# LOC610717 – 26S proteasome non-ATPase regulatory subunit 5, Canis lupus

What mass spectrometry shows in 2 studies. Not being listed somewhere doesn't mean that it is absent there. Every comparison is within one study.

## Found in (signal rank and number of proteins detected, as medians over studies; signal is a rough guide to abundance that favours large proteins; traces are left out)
- MDCK cells (Canis lupus familiaris with Influenza A virus) | no. 560 of 1300 (1 study)
- SI-6 cells (Canis lupus familiaris with Influenza A virus) | no. 590 of 1300 (1 study)
- endothelial colony-forming cells | no. 1400 of 7200 (1 study)